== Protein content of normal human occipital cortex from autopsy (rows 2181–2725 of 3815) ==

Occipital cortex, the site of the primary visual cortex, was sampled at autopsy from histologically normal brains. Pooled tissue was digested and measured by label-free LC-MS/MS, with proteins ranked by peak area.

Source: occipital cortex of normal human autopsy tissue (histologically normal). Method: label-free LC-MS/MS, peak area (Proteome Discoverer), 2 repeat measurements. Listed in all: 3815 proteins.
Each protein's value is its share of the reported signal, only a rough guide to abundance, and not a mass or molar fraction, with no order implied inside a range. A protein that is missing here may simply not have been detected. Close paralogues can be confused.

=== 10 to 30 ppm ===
* AASDHPPT, L-aminoadipate-semialdehyde dehydrogenase-phosphopantetheinyl transferase
* ABCA13, ATP-binding cassette sub-family A member 13
* ABCF1, ATP-binding cassette sub-family F member 1
* ABHD11, sn-1-specific diacylglycerol lipase ABHD11
* ABHD12, Lysophosphatidylserine lipase ABHD12
* ABHD6, Monoacylglycerol lipase ABHD6
* ABL2, Tyrosine-protein kinase ABL2
* ACACA, Acetyl-CoA carboxylase 1
* ACACB, Acetyl-CoA carboxylase 2
* ACADM, Medium-chain specific acyl-CoA dehydrogenase, mitochondrial
* ACOX1, Peroxisomal acyl-coenzyme A oxidase 1
* ACSBG1, Long-chain-fatty-acid--CoA ligase ACSBG1
* ACSS3, Acyl-CoA synthetase short-chain family member 3, mitochondrial
* ACTR10, Actin-related protein 10
* ADGRL3, Adhesion G protein-coupled receptor L3
* ADIRF, Adipogenesis regulatory factor
* ADISSP, Adipose-secreted signaling protein
* ADPRS, ADP-ribosylhydrolase ARH3
* AGO1, Protein argonaute-1
* AGPAT3, 1-acyl-sn-glycerol-3-phosphate acyltransferase gamma
* AGPS, Alkyldihydroxyacetonephosphate synthase, peroxisomal
* AGRN, Agrin
* AHNAK2, Protein AHNAK2
* AIDA, Axin interactor, dorsalization-associated protein
* AJM1, Apical junction component 1 homolog
* AKT1, RAC-alpha serine/threonine-protein kinase
* ALDH18A1, Delta-1-pyrroline-5-carboxylate synthase
* ALDH1A2, Retinal dehydrogenase 2
* AMER2, APC membrane recruitment protein 2
* ANP32E, Acidic leucine-rich nuclear phosphoprotein 32 family member E
* ANXA3, Annexin A3
* ANXA4, Annexin A4
* AP1M2, AP-1 complex subunit mu-2
* AP3B1, AP-3 complex subunit beta-1
* AP3M1, AP-3 complex subunit mu-1
* APBA2, Amyloid-beta A4 precursor protein-binding family A member 2
* APEX1, DNA repair nuclease/redox regulator APEX1
* APIP, Methylthioribulose-1-phosphate dehydratase
* APLP1, Amyloid beta precursor like protein 1
* ARFIP2, Arfaptin-2
* ARHGAP26, Rho GTPase-activating protein 26
* ARHGAP44, Rho GTPase-activating protein 44
* ARHGEF4, Rho guanine nucleotide exchange factor 4
* ARHGEF9, Rho guanine nucleotide exchange factor 9
* ASAP1, Arf-GAP with SH3 domain, ANK repeat and PH domain-containing protein 1
* ASTN1, Astrotactin-1
* ATAD1, Outer mitochondrial transmembrane helix translocase
* ATAT1, Alpha-tubulin N-acetyltransferase 1
* ATG7, Ubiquitin-like modifier-activating enzyme ATG7
* ATG9A, Autophagy-related protein 9A
* ATP5MK, ATP synthase F(0) complex subunit k, mitochondrial
* ATP6AP2, Renin receptor
* ATP6V0A2, V-type proton ATPase 116 kDa subunit a 2
* ATP6V0D2, V-type proton ATPase subunit d 2
* ATXN10, Ataxin-10
* BCAS3, BCAS3 microtubule associated cell migration factor
* BCKDHA, 2-oxoisovalerate dehydrogenase subunit alpha, mitochondrial
* BCL2L13, Bcl-2-like protein 13
* BCR, Breakpoint cluster region protein
* BCS1L, Mitochondrial chaperone BCS1
* BOLA2, BolA-like protein 2
* BPGM, Bisphosphoglycerate mutase
* BRAF, Serine/threonine-protein kinase B-raf
* BRI3BP, BRI3-binding protein
* BSCL2, Seipin
* BTBD17, BTB/POZ domain-containing protein 17
* BTN3A3, Butyrophilin subfamily 3 member A3
* C11orf68, UPF0696 protein C11orf68
* C1QB, Complement C1q subcomponent subunit B
* C4A, Complement C4-A
* C4B, Complement C4-B
* CACNA2D2, Voltage-dependent calcium channel subunit alpha-2/delta-2
* CALD1, Caldesmon
* CAMSAP3, Calmodulin-regulated spectrin-associated protein 3
* CARM1, Histone-arginine methyltransferase CARM1
* CCDC136, Coiled-coil domain-containing protein 136
* CCK, Cholecystokinin
* CD14, Monocyte differentiation antigen CD14
* CDC42EP4, Cdc42 effector protein 4
* CDK5RAP3, CDK5 regulatory subunit-associated protein 3
* CELF2, CUGBP Elav-like family member 2
* CEP170B, Centrosomal protein of 170 kDa protein B
* CHCHD4, Mitochondrial intermembrane space import and assembly protein 40
* CHN1, N-chimaerin
* CIT, Citron Rho-interacting kinase
* CKAP4, Cytoskeleton-associated protein 4
* CLIP1, CAP-Gly domain-containing linker protein 1
* CNK3/IPCEF1, CNK3/IPCEF1 fusion protein
* CNKSR2, Connector enhancer of kinase suppressor of ras 2
* CNTFR, Ciliary neurotrophic factor receptor subunit alpha
* CNTNAP5, Contactin-associated protein-like 5
* COQ6, Ubiquinone biosynthesis monooxygenase COQ6, mitochondrial
* COTL1, Coactosin-like protein
* CP, Ceruloplasmin
* CPM, Carboxypeptidase M
* CPQ, Carboxypeptidase Q
* CPT1A, Carnitine O-palmitoyltransferase 1, liver isoform
* CRABP1, Cellular retinoic acid-binding protein 1
* CRBN, Protein cereblon
* CSNK1D, Casein kinase I isoform delta
* CSNK1E, Casein kinase I isoform epsilon
* CTNND1, Catenin delta-1
* CUL2, Cullin-2
* CUL4B, Cullin-4B
* DCTN6, Dynactin subunit 6
* DCUN1D1, DCN1-like protein 1
* DDHD2, Triacylglycerol hydrolase DDHD2
* DDOST, Dolichyl-diphosphooligosaccharide--protein glycosyltransferase 48 kDa subunit
* DGKB, Diacylglycerol kinase beta
* DLGAP3, Disks large-associated protein 3
* DMAC2L, ATP synthase subunit s, mitochondrial
* DPP7, Dipeptidyl peptidase 2
* DRG1, Developmentally-regulated GTP-binding protein 1
* DSP, Desmoplakin
* EFCAB5, EF-hand calcium-binding domain-containing protein 5
* EFHD1, EF-hand domain-containing protein D1
* EFR3A, Protein EFR3 homolog A
* EIF1, Eukaryotic translation initiation factor 1
* EIF2AK2, Interferon-induced, double-stranded RNA-activated protein kinase
* EIF2B2, Translation initiation factor eIF2B subunit beta
* EIF2B3, Translation initiation factor eIF2B subunit gamma
* EIF2S1, Eukaryotic translation initiation factor 2 subunit 1
* EIF3B, Eukaryotic translation initiation factor 3 subunit B
* EIF4G3, Eukaryotic translation initiation factor 4 gamma 3
* EMC1, ER membrane protein complex subunit 1
* EMC2, ER membrane protein complex subunit 2
* EMD, Emerin
* EML2, Echinoderm microtubule-associated protein-like 2
* ERAP1, Endoplasmic reticulum aminopeptidase 1
* ERGIC1, Endoplasmic reticulum-Golgi intermediate compartment protein 1
* ERH, Enhancer of rudimentary homolog
* ERI3, ERI1 exoribonuclease 3
* ESYT2, Extended synaptotagmin-2
* EXOC4, Exocyst complex component 4
* EXOC5, Exocyst complex component 5
* EXOC7, Exocyst complex component 7
* EXOG, Nuclease EXOG, mitochondrial
* FAM114A2, Protein FAM114A2
* FAM169A, Soluble lamin-associated protein of 75 kDa
* FAM3C, Protein FAM3C
* FARP1, FERM, ARHGEF and pleckstrin domain-containing protein 1
* FBL, rRNA 2'-O-methyltransferase fibrillarin
* FBXL16, F-box/LRR-repeat protein 16
* FERMT1, Fermitin family homolog 1
* FERMT2, Fermitin family homolog 2
* FKBP5, Peptidyl-prolyl cis-trans isomerase FKBP5
* FLII, Protein flightless-1 homolog
* FMC1, Protein FMC1 homolog
* FMN2, Formin-2
* GAA, Lysosomal alpha-glucosidase
* GABARAP, Gamma-aminobutyric acid receptor-associated protein
* GABBR2, Gamma-aminobutyric acid type B receptor subunit 2
* GALNT6, Polypeptide N-acetylgalactosaminyltransferase 6
* GBE1, 1,4-alpha-glucan-branching enzyme
* GFM1, Elongation factor G, mitochondrial
* GGH, Gamma-glutamyl hydrolase
* GK, Glycerol kinase
* GK2, Glycerol kinase 2
* GK3, Glycerol kinase 3
* GLYR1, Cytokine-like nuclear factor N-PAC
* GMPR, GMP reductase 1
* GORASP2, Golgi reassembly-stacking protein 2
* GPR158, Metabotropic glycine receptor
* GPRIN1, G protein-regulated inducer of neurite outgrowth 1
* GRIN1, Glutamate receptor ionotropic, NMDA 1
* GRK3, G protein-coupled receptor kinase 3
* GSDME, Gasdermin-E
* GTPBP1, GTP-binding protein 1
* GUCY1A2, Guanylate cyclase soluble subunit alpha-2
* GYS1, Glycogen [starch] synthase, muscle
* HABP4, Intracellular hyaluronan-binding protein 4
* HDDC3, Guanosine-3',5'-bis(diphosphate) 3'-pyrophosphohydrolase MESH1
* HDHD3, Haloacid dehalogenase-like hydrolase domain-containing protein 3
* HIGD2A, HIG1 domain family member 2A, mitochondrial
* HSD17B8, (3R)-3-hydroxyacyl-CoA dehydrogenase
* IAH1, Isoamyl acetate-hydrolyzing esterase 1 homolog
* INPP5A, Inositol polyphosphate-5-phosphatase A
* IRGQ, Immunity-related GTPase family Q protein
* ITCH, E3 ubiquitin-protein ligase Itchy homolog
* ITPK1, Inositol-tetrakisphosphate 1-kinase
* ITPKA, Inositol-trisphosphate 3-kinase A
* ITPKB, Inositol-trisphosphate 3-kinase B
* JPT1, Jupiter microtubule associated homolog 1
* KATNAL1, Katanin p60 ATPase-containing subunit A-like 1
* KGD4, Alpha-ketoglutarate dehydrogenase component 4
* KIFBP, KIF-binding protein
* KLK6, Kallikrein-6
* KRT10, Keratin, type I cytoskeletal 10
* LARP1, La-related protein 1
* LCMT1, Leucine carboxyl methyltransferase 1
* LCP1, Plastin-2
* LGALS3, Galectin-3
* LIMS1, LIM and senescent cell antigen-like-containing domain protein 1
* LIPE, Hormone-sensitive lipase
* LMAN2, Vesicular integral-membrane protein VIP36
* LSM2, U6 snRNA-associated Sm-like protein LSm2
* LUC7L, Putative RNA-binding protein Luc7-like 1
* MANBA, Beta-mannosidase
* MAP6D1, MAP6 domain-containing protein 1
* MAP7D2, MAP7 domain-containing protein 2
* MARK1, Serine/threonine-protein kinase MARK1
* MARK3, MAP/microtubule affinity-regulating kinase 3
* MARK4, MAP/microtubule affinity-regulating kinase 4
* MAT2B, Methionine adenosyltransferase 2 subunit beta
* MBOAT7, Membrane-bound acylglycerophosphatidylinositol O-acyltransferase MBOAT7
* MCAM, Cell surface glycoprotein MUC18
* MCRIP1, Mapk-regulated corepressor-interacting protein 1
* ME1, NADP-dependent malic enzyme
* MFF, Mitochondrial fission factor
* MFN1, Mitofusin-1
* MINK1, Misshapen-like kinase 1
* MLYCD, Malonyl-CoA decarboxylase, mitochondrial
* MMAB, Corrinoid adenosyltransferase MMAB
* MOB1B, MOB kinase activator 1B
* MSMO1, Methylsterol monooxygenase 1
* MT-ND5, NADH-ubiquinone oxidoreductase chain 5
* MTCH1, Mitochondrial carrier homolog 1
* MTFR1L, Mitochondrial fission regulator 1-like
* MTMR1, Phosphatidylinositol-3-phosphate phosphatase MTMR1
* MTOR, Serine/threonine-protein kinase mTOR
* MYEF2, Myelin expression factor 2
* MYO1D, Unconventional myosin-Id
* MYO6, Unconventional myosin-VI
* MYO7A, Unconventional myosin-VIIa
* NACA, Nascent polypeptide-associated complex subunit alpha, muscle-specific form
* NBEA, Neurobeachin
* NCSTN, Nicastrin
* NDUFV3, NADH dehydrogenase [ubiquinone] flavoprotein 3, mitochondrial
* NECAB1, N-terminal EF-hand calcium-binding protein 1
* NELL2, Protein kinase C-binding protein NELL2
* NFU1, NFU1 iron-sulfur cluster scaffold homolog, mitochondrial
* NIT1, Deaminated glutathione amidase
* NMT1, Glycylpeptide N-tetradecanoyltransferase 1
* NOL3, Nucleolar protein 3
* NOMO1, BOS complex subunit NOMO1
* NOMO2, BOS complex subunit NOMO2
* NOP56, Nucleolar protein 56
* NPLOC4, Nuclear protein localization protein 4 homolog
* NRBP2, Nuclear receptor-binding protein 2
* NRXN2, Neurexin-2
* NT5C2, Cytosolic purine 5'-nucleotidase
* NTPCR, Cancer-related nucleoside-triphosphatase
* NUCB1, Nucleobindin-1
* NUDCD2, NudC domain-containing protein 2
* NUMA1, Nuclear mitotic apparatus protein 1
* NUMBL, Numb-like protein
* OBSCN, Obscurin
* OGFR, Opioid growth factor receptor
* OSBP, Oxysterol-binding protein 1
* OSBPL10, Oxysterol-binding protein-related protein 10
* OSBPL8, Oxysterol-binding protein-related protein 8
* P2RX7, P2X purinoceptor 7
* PARVA, Alpha-parvin
* PBDC1, Protein PBDC1
* PCDH1, Protocadherin-1
* PCDH9, Protocadherin-9
* PCLO, Protein piccolo
* PCSK1, Neuroendocrine convertase 1
* PDE1C, Dual specificity calcium/calmodulin-dependent 3',5'-cyclic nucleotide phosphodiesterase 1C
* PDK3, [Pyruvate dehydrogenase (acetyl-transferring)] kinase isozyme 3, mitochondrial
* PEF1, Peflin
* PEX14, Peroxisomal membrane protein PEX14
* PEX5L, PEX5-related protein
* PFKFB2, 6-phosphofructo-2-kinase/fructose-2,6-bisphosphatase 2
* PFKFB3, 6-phosphofructo-2-kinase/fructose-2,6-bisphosphatase 3
* PFKFB4, 6-phosphofructo-2-kinase/fructose-2,6-bisphosphatase 4
* PGM3, Phosphoacetylglucosamine mutase
* PGRMC2, Membrane-associated progesterone receptor component 2
* PHAF1, Phagosome assembly factor 1
* PHKB, Phosphorylase b kinase regulatory subunit beta
* PIGS, GPI-anchor transamidase component PIGS
* PIK3R1, Phosphatidylinositol 3-kinase regulatory subunit alpha
* PIR, Pirin
* PKIA, cAMP-dependent protein kinase inhibitor alpha
* PKP4, Plakophilin-4
* PLA2G6, 85/88 kDa calcium-independent phospholipase A2
* PLCD3, 1-phosphatidylinositol 4,5-bisphosphate phosphodiesterase delta-3
* PLCG1, 1-phosphatidylinositol 4,5-bisphosphate phosphodiesterase gamma-1
* PLCL1, Inactive phospholipase C-like protein 1
* PLXNC1, Plexin-C1
* PNP, Purine nucleoside phosphorylase
* PON2, Serum paraoxonase/arylesterase 2
* PPCS, Phosphopantothenate--cysteine ligase
* PPIF, Peptidyl-prolyl cis-trans isomerase F, mitochondrial
* PPM1B, Protein phosphatase 1B
* PPM1E, Protein phosphatase 1E
* PPOX, Protoporphyrinogen oxidase
* PPP1R9A, Neurabin-1
* PPP3CC, Serine/threonine-protein phosphatase 2B catalytic subunit gamma isoform
* PPP6C, Serine/threonine-protein phosphatase 6 catalytic subunit
* PPP6R2, Serine/threonine-protein phosphatase 6 regulatory subunit 2
* PRCP, Lysosomal Pro-X carboxypeptidase
* PRKAA2, 5'-AMP-activated protein kinase catalytic subunit alpha-2
* PRKCI, Protein kinase C iota type
* PRMT5, Protein arginine N-methyltransferase 5
* PRODH, Proline dehydrogenase 1, mitochondrial
* PRPF19, Pre-mRNA-processing factor 19
* PRPSAP1, Phosphoribosyl pyrophosphate synthase-associated protein 1
* PRRT3, Proline-rich transmembrane protein 3
* PSMC4, 26S proteasome regulatory subunit 6B
* PSMD5, 26S proteasome non-ATPase regulatory subunit 5
* PSPH, Phosphoserine phosphatase
* PTGDS, Prostaglandin-H2 D-isomerase
* PTK2, Focal adhesion kinase 1
* PTK2B, Protein-tyrosine kinase 2-beta
* PTPMT1, Phosphatidylglycerophosphatase and protein-tyrosine phosphatase 1
* PTPN5, Tyrosine-protein phosphatase non-receptor type 5
* QNG1, Queuosine 5'-phosphate N-glycosylase/hydrolase
* RAB11FIP5, Rab11 family-interacting protein 5
* RAB9B, Ras-related protein Rab-9B
* RABL6, Rab-like protein 6
* RAE1, mRNA export factor RAE1
* RALB, Ras-related protein Ral-B
* RANBP6, Ran-binding protein 6
* RANGAP1, Ran GTPase-activating protein 1
* RAP1GAP2, Rap1 GTPase-activating protein 2
* RAPGEF4, Rap guanine nucleotide exchange factor 4
* RASAL2, Ras GTPase-activating protein nGAP
* RASGRF2, Ras-specific guanine nucleotide-releasing factor 2
* RBFOX1, RNA binding protein fox-1 homolog 1
* RBFOX3, RNA binding protein fox-1 homolog 3
* RBM39, RNA-binding protein 39
* RBP1, Retinol-binding protein 1
* RCN1, Reticulocalbin-1
* RDH14, Retinol dehydrogenase 14
* REEP6, Receptor expression-enhancing protein 6
* RETREG2, Reticulophagy regulator 2
* RFTN1, Raftlin
* RIC8B, Chaperone Ric-8B
* RNMT, mRNA cap guanine-N(7) methyltransferase
* RPL18A, Large ribosomal subunit protein eL20
* RPL37A, Large ribosomal subunit protein eL43
* RPS17, Small ribosomal subunit protein eS17
* RRAGA, Ras-related GTP-binding protein A
* RUVBL2, RuvB-like 2
* RYR3, Ryanodine receptor 3
* SAE1, SUMO-activating enzyme subunit 1
* SAMHD1, Deoxynucleoside triphosphate triphosphohydrolase SAMHD1
* SART1, U4/U6.U5 tri-snRNP-associated protein 1
* SCAMP3, Secretory carrier-associated membrane protein 3
* SCG3, Secretogranin-3
* SCN1A, Sodium channel protein type 1 subunit alpha
* SCYL2, SCY1-like protein 2
* SCYL3, Protein-associating with the carboxyl-terminal domain of ezrin
* SDCBP, Syntenin-1
* SERBP1, SERPINE1 mRNA-binding protein 1
* SERPINB9, Serpin B9
* SF3A3, Splicing factor 3A subunit 3
* SF3B6, Splicing factor 3B subunit 6
* SFXN5, Sideroflexin-5
* SHANK1, SH3 and multiple ankyrin repeat domains protein 1
* SIPA1, Signal-induced proliferation-associated protein 1
* SKIC8, Superkiller complex protein 8
* SLC12A4, Solute carrier family 12 member 4
* SLC14A1, Urea transporter 1
* SLC25A10, Mitochondrial dicarboxylate carrier
* SLC25A25, Mitochondrial adenyl nucleotide antiporter SLC25A25
* SLC25A40, Mitochondrial glutathione transporter SLC25A40
* SLC27A1, Long-chain fatty acid transport protein 1
* SLC30A3, Probable proton-coupled zinc antiporter SLC30A3
* SLC30A9, Proton-coupled zinc antiporter SLC30A9, mitochondrial
* SLC39A10, Zinc transporter ZIP10
* SLC9A1, Sodium/hydrogen exchanger 1
* SMAP2, Stromal membrane-associated protein 2
* SMARCC1, SWI/SNF complex subunit SMARCC1
* SMCR8, Guanine nucleotide exchange protein SMCR8
* SNAP29, Synaptosomal-associated protein 29
* SNTB2, Beta-2-syntrophin
* SNU13, NHP2-like protein 1
* SNX30, Sorting nexin-30
* SOD3, Extracellular superoxide dismutase [Cu-Zn]
* SPAG9, C-Jun-amino-terminal kinase-interacting protein 4
* SPATA13, Spermatogenesis-associated protein 13
* SPIRE1, Protein spire homolog 1
* SPOCK1, Testican-1
* SPR, Sepiapterin reductase
* SRRM2, Serine/arginine repetitive matrix protein 2
* SSB, Lupus La protein
* SSR1, Translocon-associated protein subunit alpha
* SSR4, Translocon-associated protein subunit delta
* STAMBP, STAM-binding protein
* STARD10, START domain-containing protein 10
* STAT3, Signal transducer and activator of transcription 3
* STOML3, Stomatin-like protein 3
* STRN3, Striatin-3
* STXBP3, Syntaxin-binding protein 3
* STXBP6, Syntaxin-binding protein 6
* SULT4A1, Sulfotransferase 4A1
* SUOX, Sulfite oxidase, mitochondrial
* SYNE1, Nesprin-1
* SYNGR2, Synaptogyrin-2
* TARS1, Threonine--tRNA ligase 1, cytoplasmic
* TARS3, Threonine--tRNA ligase 2, cytoplasmic
* TBC1D15, TBC1 domain family member 15
* TBC1D17, TBC1 domain family member 17
* TBC1D24, TBC1 domain family member 24
* TCP11L1, T-complex protein 11-like protein 1
* TESC, Calcineurin B homologous protein 3
* THEM6, Protein THEM6
* THOP1, Thimet oligopeptidase
* TIMM29, Mitochondrial import inner membrane translocase subunit Tim29
* TKFC, Triokinase/FMN cyclase
* TMED9, Transmembrane emp24 domain-containing protein 9
* TMEM167A, Protein kish-A
* TMEM35A, Novel acetylcholine receptor chaperone
* TMEM94, Transmembrane protein 94
* TMX1, Thioredoxin-related transmembrane protein 1
* TP53I11, Tumor protein p53-inducible protein 11
* TRAPPC5, Trafficking protein particle complex subunit 5
* TRAPPC9, Trafficking protein particle complex subunit 9
* TRIO, Triple functional domain protein
* TSG101, Tumor susceptibility gene 101 protein
* TSNAX, Translin-associated protein X
* TTC9C, Tetratricopeptide repeat protein 9C
* TTLL12, Tubulin--tyrosine ligase-like protein 12
* TUSC2, Tumor suppressor candidate 2
* TXNDC5, Thioredoxin domain-containing protein 5
* UBA2, SUMO-activating enzyme subunit 2
* UBAP2L, Ubiquitin-associated protein 2-like
* UBE2Z, Ubiquitin-conjugating enzyme E2 Z
* UBE4A, Ubiquitin conjugation factor E4 A
* UBL4A, Ubiquitin-like protein 4A
* UBR1, E3 ubiquitin-protein ligase UBR1
* UCHL5, Ubiquitin carboxyl-terminal hydrolase isozyme L5
* UFC1, Ubiquitin-fold modifier-conjugating enzyme 1
* UGGT1, UDP-glucose:glycoprotein glucosyltransferase 1
* UQCC2, Ubiquinol-cytochrome c reductase complex assembly factor 2
* USP9X, Ubiquitin carboxyl-terminal hydrolase 9X
* VCPIP1, Deubiquitinating protein VCPIP1
* VKORC1L1, Vitamin K epoxide reductase complex subunit 1-like protein 1
* VPS11, Vacuolar protein sorting-associated protein 11 homolog
* VPS13A, Intermembrane lipid transfer protein VPS13A
* VPS16, Vacuolar protein sorting-associated protein 16 homolog
* VPS25, Vacuolar protein-sorting-associated protein 25
* VPS26C, Vacuolar protein sorting-associated protein 26C
* VPS4B, Vacuolar protein sorting-associated protein 4B
* VSIR, V-type immunoglobulin domain-containing suppressor of T-cell activation
* WASHC2A, WASH complex subunit 2A
* WASHC2C, WASH complex subunit 2C
* WDR44, WD repeat-containing protein 44
* WFS1, Wolframin
* XPOT, Exportin-T
* ZFYVE21, Zinc finger FYVE domain-containing protein 21
* ZGRF1, 5'-3' DNA helicase ZGRF1
* ZZEF1, Zinc finger ZZ-type and EF-hand domain-containing protein 1

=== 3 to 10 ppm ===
* ABI1, Abl interactor 1
* ADCY1, Adenylate cyclase type 1
* APOBR, Apolipoprotein B receptor
* ARFGEF3, Brefeldin A-inhibited guanine nucleotide-exchange protein 3
* ATG5, Autophagy protein 5
* BRCC3, Lys-63-specific deubiquitinase BRCC36
* CABLES1, CDK5 and ABL1 enzyme substrate 1
* CC2D1A, Coiled-coil and C2 domain-containing protein 1A
* CDC42BPB, Serine/threonine-protein kinase MRCK beta
* CDH6, Cadherin-6
* CELF4, CUGBP Elav-like family member 4
* CNBP, CCHC-type zinc finger nucleic acid binding protein
* COL4A2, Collagen alpha-2(IV) chain
* CSNK1A1, Casein kinase I isoform alpha
* CTPS2, CTP synthase 2
* DNAJC8, DnaJ homolog subfamily C member 8
* EPHX4, Epoxide hydrolase 4
* EPN2, Epsin-2
* ETF1, Eukaryotic peptide chain release factor subunit 1
* EXOC3, Exocyst complex component 3
* FOLH1, Glutamate carboxypeptidase 2
* GALM, Galactose mutarotase
* GCA, Grancalcin
* GLB1, Beta-galactosidase
* HBS1L, HBS1-like protein
* HEXB, Beta-hexosaminidase subunit beta
* INPP4A, Inositol polyphosphate-4-phosphatase type I A
* ITGB8, Integrin beta-8
* KCNIP4, Kv channel-interacting protein 4
* KIAA1549L, UPF0606 protein KIAA1549L
* KLC3, Kinesin light chain 3
* KLC4, Kinesin light chain 4
* LYRM7, Complex III assembly factor LYRM7
* MAP1S, Microtubule-associated protein 1S
* MBLAC2, Acyl-coenzyme A thioesterase MBLAC2
* MCTS1, Malignant T-cell-amplified sequence 1
* MICAL3, [F-actin]-monooxygenase MICAL3
* MOBP, Myelin-associated oligodendrocyte basic protein
* MOCS2, Molybdopterin synthase sulfur carrier subunit
* MT1F, Metallothionein-1F
* NCOA7, Nuclear receptor coactivator 7
* NF1, Neurofibromin
* NISCH, Nischarin
* NPC1, NPC intracellular cholesterol transporter 1
* OPTN, Optineurin
* PCBD1, Pterin-4-alpha-carbinolamine dehydratase
* PDE6D, Retinal rod rhodopsin-sensitive cGMP 3',5'-cyclic phosphodiesterase subunit delta
* PLEKHO2, Pleckstrin homology domain-containing family O member 2
* PLXNA3, Plexin-A3
* PLXNB2, Plexin-B2
* PMPCB, Mitochondrial-processing peptidase subunit beta
* PNPT1, Polyribonucleotide nucleotidyltransferase 1, mitochondrial
* PPM1F, Protein phosphatase 1F
* PPP1R1B, Protein phosphatase 1 regulatory subunit 1B
* PRKAR1B, cAMP-dependent protein kinase type I-beta regulatory subunit
* PRKCD, Protein kinase C delta type
* PRKCH, Protein kinase C eta type
* PRUNE2, Protein prune homolog 2
* PSME2, Proteasome activator complex subunit 2
* PTN, Pleiotrophin
* RDH13, Retinol dehydrogenase 13
* RNPEP, Aminopeptidase B
* RO60, RNA-binding protein RO60
* RPS6KB1, Ribosomal protein S6 kinase beta-1
* RUNDC3A, RUN domain-containing protein 3A
* RYR1, Ryanodine receptor 1
* SETD7, Histone-lysine N-methyltransferase SETD7
* SHMT2, Serine hydroxymethyltransferase, mitochondrial
* SLC27A4, Long-chain fatty acid transport protein 4
* SMARCC2, SWI/SNF complex subunit SMARCC2
* SMU1, WD40 repeat-containing protein SMU1
* SNRNP200, U5 small nuclear ribonucleoprotein 200 kDa helicase
* SPECC1, Cytospin-B
* SRGAP1, SLIT-ROBO Rho GTPase-activating protein 1
* SRGAP2, SLIT-ROBO Rho GTPase-activating protein 2
* SRM, Spermidine synthase
* SRPK2, SRSF protein kinase 2
* STAM2, Signal transducing adapter molecule 2
* STK11, Serine/threonine-protein kinase STK11
* STRIP1, Striatin-interacting protein 1
* STX16, Syntaxin-16
* STX8, Syntaxin-8
* SUGP2, SURP and G-patch domain-containing protein 2
* TBC1D10B, TBC1 domain family member 10B
* THUMPD1, THUMP domain-containing protein 1
* THYN1, Thymocyte nuclear protein 1
* TJP1, Tight junction protein 1
* TOP2A, DNA topoisomerase 2-alpha
* TPD52L1, Tumor protein D53
* TRA2A, Transformer-2 protein homolog alpha
* TSC22D4, TSC22 domain family protein 4
* TSN, Translin
* TWF1, Twinfilin-1
* UBE3B, Ubiquitin-protein ligase E3B
* UFL1, E3 UFM1-protein ligase 1
* UNC13A, Protein unc-13 homolog A
* VPS33B, Vacuolar protein sorting-associated protein 33B
* WASHC5, WASH complex subunit 5
* YARS2, Tyrosine--tRNA ligase, mitochondrial
* ZFR, Zinc finger RNA-binding protein